**LOC123092513 (hydroxyisourate hydrolase), Triticum aestivum**

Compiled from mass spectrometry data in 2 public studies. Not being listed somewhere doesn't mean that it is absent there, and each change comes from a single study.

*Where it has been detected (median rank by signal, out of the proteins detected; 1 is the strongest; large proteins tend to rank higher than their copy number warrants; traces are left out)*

- leaf — rank 2200 of 4100 (1 study)
- root — rank 4200 of 6100 (1 study)

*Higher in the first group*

- drought (20% PEG-6000, 8 days) vs control, in leaves of hydroponically grown wheat seedlings (cultivar Leningradskaya 6): 1.3-fold (n=3)